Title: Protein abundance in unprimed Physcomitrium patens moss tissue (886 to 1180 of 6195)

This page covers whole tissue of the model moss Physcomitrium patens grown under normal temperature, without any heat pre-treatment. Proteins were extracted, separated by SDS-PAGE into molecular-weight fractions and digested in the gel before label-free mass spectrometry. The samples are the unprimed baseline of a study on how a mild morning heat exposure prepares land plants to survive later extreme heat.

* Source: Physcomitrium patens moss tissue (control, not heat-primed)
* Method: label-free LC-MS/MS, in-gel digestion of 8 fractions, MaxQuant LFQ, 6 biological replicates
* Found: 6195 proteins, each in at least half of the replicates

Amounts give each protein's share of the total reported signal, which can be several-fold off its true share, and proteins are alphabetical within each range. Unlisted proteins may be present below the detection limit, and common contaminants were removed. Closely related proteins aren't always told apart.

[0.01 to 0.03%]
* CHLH2, CHLH2 like Mg protoporphyrin IX chelatase subunit H protein from Physcomitrella patens
* cpk12, Cpk12 calcium-dependent protein kinase from Physcomitrium patens
* ftsZ1-3, FtsZ1-3 plastid division protein from Physcomitrium patens
* HO1a, heme oxygenase (biliverdin-producing) from Physcomitrium patens
* hpl, Hydroperoxide lyase from Physcomitrium patens
* ndhH, NAD(P)H-quinone oxidoreductase subunit H, chloroplastic from Physcomitrium patens
* ndhK, NAD(P)H-quinone oxidoreductase subunit K, chloroplastic from Physcomitrium patens
* P00167xps
* PETF, Ferredoxin, chloroplastic from Physcomitrium patens
* PHYPADRAFT_105020, adenylate kinase from Physcomitrium patens
* PHYPADRAFT_106835, Predicted protein from Physcomitrella patens
* PHYPADRAFT_107013, Lactoylglutathione lyase from Physcomitrium patens
* PHYPADRAFT_108642, Phosphoribulokinase from Physcomitrium patens
* PHYPADRAFT_110528, Single-stranded DNA binding protein Ssb-like OB fold domain-containing protein from Physcomitrium patens
* PHYPADRAFT_111465, Predicted protein from Physcomitrella patens
* PHYPADRAFT_111900, Predicted protein from Physcomitrella patens
* PHYPADRAFT_113773, Uncharacterized protein from Physcomitrella patens
* PHYPADRAFT_114376, Predicted protein from Physcomitrella patens
* PHYPADRAFT_115042, 20 kDa chaperonin, chloroplastic from Physcomitrium patens
* PHYPADRAFT_118117, Predicted protein from Physcomitrella patens
* PHYPADRAFT_118420, Predicted protein from Physcomitrella patens
* PHYPADRAFT_121056, Predicted protein from Physcomitrella patens
* PHYPADRAFT_121328, Predicted protein from Physcomitrella patens
* PHYPADRAFT_121666, Predicted protein from Physcomitrella patens
* PHYPADRAFT_123533, Predicted protein from Physcomitrella patens
* PHYPADRAFT_124018, Predicted protein from Physcomitrella patens
* PHYPADRAFT_125611, Predicted protein from Physcomitrella patens
* PHYPADRAFT_126894, Predicted protein from Physcomitrella patens
* PHYPADRAFT_127780, Predicted protein from Physcomitrella patens
* PHYPADRAFT_128315, Predicted protein from Physcomitrella patens
* PHYPADRAFT_128572, Predicted protein from Physcomitrella patens
* PHYPADRAFT_128953, Predicted protein from Physcomitrella patens
* PHYPADRAFT_129268, ATP-dependent Clp protease proteolytic subunit from Physcomitrella patens
* PHYPADRAFT_130295, Predicted protein from Physcomitrella patens
* PHYPADRAFT_130472, Predicted protein from Physcomitrella patens
* PHYPADRAFT_131669, Pyruvate kinase from Physcomitrella patens
* PHYPADRAFT_133255, Predicted protein from Physcomitrella patens
* PHYPADRAFT_134160, Predicted protein from Physcomitrella patens
* PHYPADRAFT_135419, Predicted protein from Physcomitrella patens
* PHYPADRAFT_137063, Predicted protein from Physcomitrella patens
* PHYPADRAFT_139869, ATP-dependent Clp protease proteolytic subunit from Physcomitrella patens
* PHYPADRAFT_142308, Predicted protein from Physcomitrella patens
* PHYPADRAFT_144368, Predicted protein from Physcomitrella patens
* PHYPADRAFT_145567, Large ribosomal subunit protein bL28c from Physcomitrium patens
* PHYPADRAFT_148653, Predicted protein from Physcomitrella patens
* PHYPADRAFT_150243, Eukaryotic translation initiation factor 4C from Physcomitrium patens
* PHYPADRAFT_150853, Predicted protein from Physcomitrella patens
* PHYPADRAFT_152605, GrpE protein homolog from Physcomitrella patens
* PHYPADRAFT_157208, Small nuclear ribonucleoprotein Sm D1 from Physcomitrium patens
* PHYPADRAFT_158635, Ribulose-phosphate 3-epimerase from Physcomitrium patens
* PHYPADRAFT_159348, Predicted protein from Physcomitrella patens
* PHYPADRAFT_161443, Small nuclear ribonucleoprotein Sm D3 from Physcomitrium patens
* PHYPADRAFT_162107, eIF-4F 25 kDa subunit from Physcomitrium patens
* PHYPADRAFT_162118, Uncharacterized protein from Physcomitrium patens
* PHYPADRAFT_164812, GOLD domain-containing protein from Physcomitrium patens
* PHYPADRAFT_164814, Eukaryotic translation initiation factor 3 subunit G from Physcomitrium patens
* PHYPADRAFT_165249, Enoyl reductase (ER) domain-containing protein from Physcomitrium patens
* PHYPADRAFT_165521, eRF1/Pelota-like N-terminal domain-containing protein from Physcomitrium patens
* PHYPADRAFT_166174, Uncharacterized protein from Physcomitrium patens
* PHYPADRAFT_166296, Predicted protein from Physcomitrella patens
* PHYPADRAFT_166595, Uncharacterized protein from Physcomitrium patens
* PHYPADRAFT_166939, Ctr family copper transporter from Physcomitrium patens
* PHYPADRAFT_167413, Uncharacterized protein from Physcomitrium patens
* PHYPADRAFT_167549, Translation initiation factor IF-3 from Physcomitrella patens
* PHYPADRAFT_16794, Predicted protein from Physcomitrella patens
* PHYPADRAFT_171505, Plastid lipid-associated protein/fibrillin conserved domain-containing protein from Physcomitrium patens
* PHYPADRAFT_172921, Pyruvate kinase from Physcomitrium patens
* PHYPADRAFT_173169, HVA22-like protein from Physcomitrium patens
* PHYPADRAFT_17327, Predicted protein from Physcomitrella patens
* PHYPADRAFT_173522, Nascent polypeptide-associated complex subunit beta from Physcomitrium patens
* PHYPADRAFT_175379, AAA+ ATPase domain-containing protein from Physcomitrium patens
* PHYPADRAFT_175882, tyrosine--tRNA ligase from Physcomitrium patens
* PHYPADRAFT_177219, Phospho-2-dehydro-3-deoxyheptonate aldolase from Physcomitrium patens
* PHYPADRAFT_177951, Tryptophan synthase from Physcomitrium patens
* PHYPADRAFT_178205, T-complex protein 1 subunit eta from Physcomitrium patens
* PHYPADRAFT_178763, alanine--glyoxylate transaminase from Physcomitrium patens
* PHYPADRAFT_180064, 60S ribosomal protein L34 from Physcomitrium patens
* PHYPADRAFT_181118, 40S ribosomal protein S15 from Physcomitrium patens
* PHYPADRAFT_181590, Late embryogenesis abundant protein LEA-2 subgroup domain-containing protein from Physcomitrium patens
* PHYPADRAFT_183147, 23 kDa subunit of oxygen evolving system of photosystem II from Physcomitrium patens
* PHYPADRAFT_183437, Predicted protein from Physcomitrella patens
* PHYPADRAFT_183627, Predicted protein from Physcomitrella patens
* PHYPADRAFT_185688, Stress-response A/B barrel domain-containing protein from Physcomitrium patens
* PHYPADRAFT_186462, Haloacid dehalogenase-like hydrolase domain-containing protein from Physcomitrium patens
* PHYPADRAFT_187712, Dynamin-related GTPase from Physcomitrium patens
* PHYPADRAFT_188111, Peptidyl-prolyl cis-trans isomerase from Physcomitrium patens
* PHYPADRAFT_188860, Mago nashi-like protein from Physcomitrium patens
* PHYPADRAFT_188918, PRA1 family protein from Physcomitrium patens
* PHYPADRAFT_189760, Predicted protein from Physcomitrella patens
* PHYPADRAFT_189840, Uncharacterized protein from Physcomitrium patens
* PHYPADRAFT_190288, Ribosomal protein L19 from Physcomitrium patens
* PHYPADRAFT_190471, Predicted protein from Physcomitrella patens
* PHYPADRAFT_191155, Proteasome subunit alpha type from Physcomitrium patens
* PHYPADRAFT_191189, Predicted protein from Physcomitrella patens
* PHYPADRAFT_192476, Large ribosomal subunit protein eL22 from Physcomitrium patens
* PHYPADRAFT_192574, Glutathione S-transferase 3, mitochondrial from Physcomitrium patens
* PHYPADRAFT_193492, Isocitrate dehydrogenase from Physcomitrium patens
* PHYPADRAFT_197847, CCT-beta from Physcomitrium patens
* PHYPADRAFT_198905, Predicted protein from Physcomitrella patens
* PHYPADRAFT_199156, Predicted protein from Physcomitrella patens
* PHYPADRAFT_199296, Eukaryotic translation initiation factor 3 subunit E from Physcomitrium patens
* PHYPADRAFT_199563, 40S ribosomal protein S26 from Physcomitrium patens
* PHYPADRAFT_199922, Uncharacterized protein from Physcomitrium patens
* PHYPADRAFT_204501, 60S ribosomal protein L13 from Physcomitrella patens
* PHYPADRAFT_205535, RNA helicase from Physcomitrium patens
* PHYPADRAFT_207291, 40S ribosomal protein S4 from Physcomitrium patens
* PHYPADRAFT_208049, Imidazole glycerol phosphate synthase hisHF from Physcomitrium patens
* PHYPADRAFT_209473, Uncoupling protein from Physcomitrium patens
* PHYPADRAFT_209795, Phosphoglycerate kinase from Physcomitrium patens
* PHYPADRAFT_209851, Leucine-rich repeat-containing N-terminal plant-type domain-containing protein from Physcomitrium patens
* PHYPADRAFT_210689, Predicted protein from Physcomitrella patens
* PHYPADRAFT_216478, Proteasome subunit alpha type from Physcomitrium patens
* PHYPADRAFT_218038, AAA+ ATPase domain-containing protein from Physcomitrium patens
* PHYPADRAFT_218632, Predicted protein from Physcomitrella patens
* PHYPADRAFT_218993, 60S acidic ribosomal protein P3 from Physcomitrium patens
* PHYPADRAFT_218994, Probable ATP-dependent 6-phosphofructokinase from Physcomitrium patens
* PHYPADRAFT_220535, Predicted protein from Physcomitrella patens
* PHYPADRAFT_221246, Acyl-coenzyme A oxidase from Physcomitrium patens
* PHYPADRAFT_221707, ADF-H domain-containing protein from Physcomitrium patens
* PHYPADRAFT_222108, Nitronate monooxygenase domain-containing protein from Physcomitrium patens
* PHYPADRAFT_225918, Beta-adaptin-like protein from Physcomitrium patens
* PHYPADRAFT_226792, Uncharacterized protein from Physcomitrium patens
* PHYPADRAFT_227340, Uncharacterized protein from Physcomitrium patens
* PHYPADRAFT_228283, UBC core domain-containing protein from Physcomitrium patens
* PHYPADRAFT_229251, Lactoylglutathione lyase from Physcomitrella patens
* PHYPADRAFT_233001, Lysine--tRNA ligase from Physcomitrium patens
* PHYPADRAFT_233863, DNA/RNA-binding protein Alba-like domain-containing protein from Physcomitrium patens
* PHYPADRAFT_234058, PCI domain-containing protein from Physcomitrium patens
* PHYPADRAFT_235089, DUF3700 domain-containing protein from Physcomitrium patens
* PHYPADRAFT_23950, Predicted protein from Physcomitrella patens
* PHYPADRAFT_24317, Predicted protein from Physcomitrella patens
* PHYPADRAFT_25822, Predicted protein from Physcomitrella patens
* PHYPADRAFT_27419, Predicted protein from Physcomitrella patens
* PHYPADRAFT_37877, Predicted protein from Physcomitrella patens
* PHYPADRAFT_45363, Predicted protein from Physcomitrella patens
* PHYPADRAFT_47040, Predicted protein from Physcomitrella patens
* PHYPADRAFT_47938, Predicted protein from Physcomitrella patens
* PHYPADRAFT_57185, Predicted protein from Physcomitrella patens
* PHYPADRAFT_58245, Uncharacterized protein from Physcomitrella patens
* PHYPADRAFT_58766, HIT domain-containing protein from Physcomitrium patens
* PHYPADRAFT_62219, CBS domain-containing protein from Physcomitrium patens
* PHYPADRAFT_62585, Shikimate dehydrogenase from Physcomitrium patens
* PHYPADRAFT_67027, Uncharacterized protein from Physcomitrium patens
* PHYPADRAFT_75515, Alpha-1,4 glucan phosphorylase from Physcomitrella patens
* PHYPADRAFT_76060, T-complex protein 1 subunit gamma from Physcomitrella patens
* PHYPADRAFT_89973, Predicted protein from Physcomitrella patens
* PHYPADRAFT_9234, Predicted protein from Physcomitrella patens
* PHYPADRAFT_94347, Nudix hydrolase domain-containing protein from Physcomitrium patens
* PHYPADRAFT_96649, Predicted protein from Physcomitrella patens
* PLC2, Phosphoinositide phospholipase C from Physcomitrium patens
* POR2, Uncharacterized protein from Physcomitrium patens
* pphn39k21, protein-serine/threonine phosphatase from Physcomitrium patens
* PpNAGK, N-acetylglutamate kinase from Physcomitrium patens
* Sep4b, LHC-related protein from Physcomitrium patens

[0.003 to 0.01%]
* clpP, ATP-dependent Clp protease proteolytic subunit from Physcomitrium patens
* EF1Bgamma2, EF1Bgamma class glutathione S-transferase from Physcomitrium patens
* GLP6, GLP6 GID1-like protein from Physcomitrella patens
* ndhJ, NAD(P)H-quinone oxidoreductase subunit J, chloroplastic from Physcomitrium patens
* Nii1, Ferredoxin-nitrite reductase from Physcomitrium patens
* PHYPADRAFT_104379, AB hydrolase-1 domain-containing protein from Physcomitrium patens
* PHYPADRAFT_104427, Predicted protein from Physcomitrella patens
* PHYPADRAFT_106560, Small nuclear ribonucleoprotein E from Physcomitrium patens
* PHYPADRAFT_106829, pyruvate dehydrogenase (acetyl-transferring) from Physcomitrium patens
* PHYPADRAFT_107844, Predicted protein from Physcomitrella patens
* PHYPADRAFT_108139, NADP-dependent oxidoreductase domain-containing protein from Physcomitrium patens
* PHYPADRAFT_108242, Peptidyl-prolyl cis-trans isomerase from Physcomitrium patens
* PHYPADRAFT_108694, Predicted protein from Physcomitrella patens
* PHYPADRAFT_109347, Predicted protein from Physcomitrella patens
* PHYPADRAFT_110116, protein-serine/threonine phosphatase from Physcomitrium patens
* PHYPADRAFT_110482, RuBisCO large subunit-binding protein subunit beta, chloroplastic from Physcomitrium patens
* PHYPADRAFT_111184, Uncharacterized protein from Physcomitrium patens
* PHYPADRAFT_112456, Predicted protein from Physcomitrella patens
* PHYPADRAFT_114451, Citrate synthase from Physcomitrella patens
* PHYPADRAFT_114767, Predicted protein from Physcomitrella patens
* PHYPADRAFT_115361, NADH-cytochrome b5 reductase from Physcomitrella patens
* PHYPADRAFT_115585, Predicted protein from Physcomitrella patens
* PHYPADRAFT_116031, Predicted protein from Physcomitrella patens
* PHYPADRAFT_116144, Predicted protein from Physcomitrella patens
* PHYPADRAFT_116206, Predicted protein from Physcomitrella patens
* PHYPADRAFT_117216, Predicted protein from Physcomitrella patens
* PHYPADRAFT_118030, 40S ribosomal protein S30 from Physcomitrium patens
* PHYPADRAFT_119325, Uncharacterized protein from Physcomitrella patens
* PHYPADRAFT_120009, Predicted protein from Physcomitrella patens
* PHYPADRAFT_120144, Eukaryotic translation initiation factor 3 subunit F from Physcomitrella patens
* PHYPADRAFT_120653, Predicted protein from Physcomitrella patens
* PHYPADRAFT_121478, Phospho-2-dehydro-3-deoxyheptonate aldolase from Physcomitrella patens
* PHYPADRAFT_121871, Predicted protein from Physcomitrella patens
* PHYPADRAFT_123625, Predicted protein from Physcomitrella patens
* PHYPADRAFT_124167, Predicted protein from Physcomitrella patens
* PHYPADRAFT_124664, Predicted protein from Physcomitrella patens
* PHYPADRAFT_126818, S-formylglutathione hydrolase from Physcomitrella patens
* PHYPADRAFT_129243, Predicted protein from Physcomitrella patens
* PHYPADRAFT_129285, Predicted protein from Physcomitrella patens
* PHYPADRAFT_129637, 4-hydroxy-tetrahydrodipicolinate synthase from Physcomitrella patens
* PHYPADRAFT_130922, Predicted protein from Physcomitrella patens
* PHYPADRAFT_133879, Predicted protein from Physcomitrella patens
* PHYPADRAFT_134949, Glutathione peroxidase from Physcomitrella patens
* PHYPADRAFT_136815, Aspartate aminotransferase from Physcomitrella patens
* PHYPADRAFT_137714, Predicted protein from Physcomitrella patens
* PHYPADRAFT_140003, Predicted protein from Physcomitrella patens
* PHYPADRAFT_140308, Predicted protein from Physcomitrella patens
* PHYPADRAFT_140667, Predicted protein from Physcomitrella patens
* PHYPADRAFT_142073, Predicted protein from Physcomitrella patens
* PHYPADRAFT_142249, Predicted protein from Physcomitrella patens
* PHYPADRAFT_143855, Uricase from Physcomitrella patens
* PHYPADRAFT_144672, Predicted protein from Physcomitrella patens
* PHYPADRAFT_144700, AAA+ ATPase domain-containing protein from Physcomitrium patens
* PHYPADRAFT_145772, Histidinol dehydrogenase, chloroplastic from Physcomitrella patens
* PHYPADRAFT_146018, Predicted protein from Physcomitrella patens
* PHYPADRAFT_146128, Predicted protein from Physcomitrella patens
* PHYPADRAFT_147017, Chlorophyll a-b binding protein, chloroplastic from Physcomitrella patens
* PHYPADRAFT_147280, Predicted protein from Physcomitrella patens
* PHYPADRAFT_148700, Predicted protein from Physcomitrella patens
* PHYPADRAFT_150503, Predicted protein from Physcomitrella patens
* PHYPADRAFT_151017, Predicted protein from Physcomitrella patens
* PHYPADRAFT_152627, Predicted protein from Physcomitrella patens
* PHYPADRAFT_154933, Predicted protein from Physcomitrella patens
* PHYPADRAFT_158849, LysM domain-containing protein from Physcomitrium patens
* PHYPADRAFT_158886, 60S ribosomal protein L7 from Physcomitrium patens
* PHYPADRAFT_159406, carotenoid 9,10-dioxygenase from Physcomitrium patens
* PHYPADRAFT_160108, Predicted protein from Physcomitrella patens
* PHYPADRAFT_161026, Predicted protein from Physcomitrella patens
* PHYPADRAFT_161424, EF-hand domain-containing protein from Physcomitrium patens
* PHYPADRAFT_162358, Coatomer subunit beta from Physcomitrium patens
* PHYPADRAFT_162784, Predicted protein from Physcomitrella patens
* PHYPADRAFT_163186, Proteasome subunit beta type from Physcomitrium patens
* PHYPADRAFT_163856, Small ubiquitin-related modifier from Physcomitrium patens
* PHYPADRAFT_167898, Adenylyl cyclase-associated protein from Physcomitrium patens
* PHYPADRAFT_167907, Predicted protein from Physcomitrella patens
* PHYPADRAFT_170976, Uncharacterized protein from Physcomitrium patens
* PHYPADRAFT_171483, Predicted protein from Physcomitrella patens
* PHYPADRAFT_172226, Predicted protein from Physcomitrella patens
* PHYPADRAFT_172298, Uncharacterized protein from Physcomitrium patens
* PHYPADRAFT_172476, Predicted protein from Physcomitrella patens
* PHYPADRAFT_173271, Predicted protein from Physcomitrella patens
* PHYPADRAFT_173694, Predicted protein from Physcomitrella patens
* PHYPADRAFT_173854, Uncharacterized protein from Physcomitrella patens
* PHYPADRAFT_174311, Predicted protein from Physcomitrella patens
* PHYPADRAFT_174589, Elongation factor 1 alpha from Physcomitrium patens
* PHYPADRAFT_175776, Coatomer subunit epsilon from Physcomitrium patens
* PHYPADRAFT_176638, SOUL heme-binding protein from Physcomitrium patens
* PHYPADRAFT_181177, Long-chain-fatty-acid--CoA ligase from Physcomitrium patens
* PHYPADRAFT_181451, ATP-dependent Clp protease proteolytic subunit from Physcomitrium patens
* PHYPADRAFT_182540, Large ribosomal subunit protein uL6 alpha-beta domain-containing protein from Physcomitrium patens
* PHYPADRAFT_183581, Outer envelope pore protein 24, chloroplastic from Physcomitrium patens
* PHYPADRAFT_185852, Protein kinase domain-containing protein from Physcomitrium patens
* PHYPADRAFT_186171, Pyruvate kinase from Physcomitrella patens
* PHYPADRAFT_187721, 3-oxoacyl-[acyl-carrier-protein] reductase from Physcomitrium patens
* PHYPADRAFT_18790, Predicted protein from Physcomitrella patens
* PHYPADRAFT_188302, Predicted protein from Physcomitrella patens
* PHYPADRAFT_189316, PCI domain-containing protein from Physcomitrium patens
* PHYPADRAFT_190260, Fumarylacetoacetase from Physcomitrium patens
* PHYPADRAFT_192222, GDSL esterase/lipase from Physcomitrium patens
* PHYPADRAFT_19257, Predicted protein from Physcomitrella patens
* PHYPADRAFT_193347, MPN domain-containing protein from Physcomitrium patens
* PHYPADRAFT_193394, Predicted protein from Physcomitrella patens
* PHYPADRAFT_194995, Proliferating cell nuclear antigen from Physcomitrium patens
* PHYPADRAFT_198701, Predicted protein from Physcomitrella patens
* PHYPADRAFT_199105, Dihydrolipoyl dehydrogenase from Physcomitrium patens
* PHYPADRAFT_201150, Large ribosomal subunit protein uL15/eL18 domain-containing protein from Physcomitrium patens
* PHYPADRAFT_204062, DNA/RNA-binding protein Alba-like domain-containing protein from Physcomitrium patens
* PHYPADRAFT_204078, Predicted protein from Physcomitrella patens
* PHYPADRAFT_204738, glucose-6-phosphate 1-epimerase from Physcomitrium patens
* PHYPADRAFT_206315, NADP-dependent oxidoreductase domain-containing protein from Physcomitrium patens
* PHYPADRAFT_206369, Tropinone reductase-like 3 from Physcomitrium patens
* PHYPADRAFT_207164, Acyl-coenzyme A oxidase from Physcomitrium patens
* PHYPADRAFT_207472, T-complex protein 1 subunit alpha from Physcomitrium patens
* PHYPADRAFT_208328, RRM domain-containing protein from Physcomitrium patens
* PHYPADRAFT_20993, Predicted protein from Physcomitrella patens
* PHYPADRAFT_210987, Mg-protoporphyrin IX chelatase from Physcomitrium patens
* PHYPADRAFT_211678, Translocase of chloroplast from Physcomitrium patens
* PHYPADRAFT_213576, Arginine biosynthesis bifunctional protein ArgJ, chloroplastic from Physcomitrium patens
* PHYPADRAFT_214795, Formate dehydrogenase, mitochondrial from Physcomitrium patens
* PHYPADRAFT_215299, Translocon Sec61/SecY plug domain-containing protein from Physcomitrium patens
* PHYPADRAFT_216637, Sucrose-phosphate synthase from Physcomitrium patens
* PHYPADRAFT_217313, Rhodanese domain-containing protein from Physcomitrium patens
* PHYPADRAFT_218689, T-complex protein 1 subunit delta from Physcomitrium patens
* PHYPADRAFT_223514, Carboxypeptidase from Physcomitrium patens
* PHYPADRAFT_232874, Predicted protein from Physcomitrella patens
* PHYPADRAFT_233029, Enoyl reductase (ER) domain-containing protein from Physcomitrium patens
* PHYPADRAFT_235143, 60S acidic ribosomal protein P1 from Physcomitrium patens
* PHYPADRAFT_44622, Predicted protein from Physcomitrella patens
* PHYPADRAFT_48650, Nascent polypeptide-associated complex subunit beta from Physcomitrella patens
* PHYPADRAFT_5004, Predicted protein from Physcomitrella patens
* PHYPADRAFT_60733, Zeta-carotene desaturase from Physcomitrella patens
* PHYPADRAFT_61002, Predicted protein from Physcomitrella patens
* PHYPADRAFT_62970, Predicted protein from Physcomitrella patens
* PHYPADRAFT_64727, Catalase from Physcomitrium patens
* PHYPADRAFT_66462, Large ribosomal subunit protein uL4 C-terminal domain-containing protein from Physcomitrium patens
* PHYPADRAFT_74635, Malate dehydrogenase from Physcomitrella patens
* PHYPADRAFT_75924, Predicted protein from Physcomitrella patens
* PHYPADRAFT_93042, Predicted protein from Physcomitrella patens
* PHYPADRAFT_93286, Predicted protein from Physcomitrella patens
* PHYPADRAFT_93341, Isocitrate dehydrogenase from Physcomitrella patens
* ppabci8, ATP-binding cassette transporter, subfamily I, member 8, ABC component protein PpABCI8 from Physcomitrium patens